## si:dkey-108k21.21 (Si:dkey-108k21.21), Danio rerio [A0A2R8Q0U0]

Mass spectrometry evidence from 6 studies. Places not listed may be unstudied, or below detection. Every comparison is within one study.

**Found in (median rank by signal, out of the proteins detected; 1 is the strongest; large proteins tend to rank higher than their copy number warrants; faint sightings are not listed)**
- endothelial cells	no. 6 of 2000 (1 study)
- larva	no. 33 of 6000 (1 study)
- larval trunk	no. 580 of 6800 (1 study)
- eye	no. 530 of 1700 (2 studies, 77 to 990)
- atrium	no. 2200 of 5300 (1 study)
- ventricle	no. 2300 of 5000 (1 study)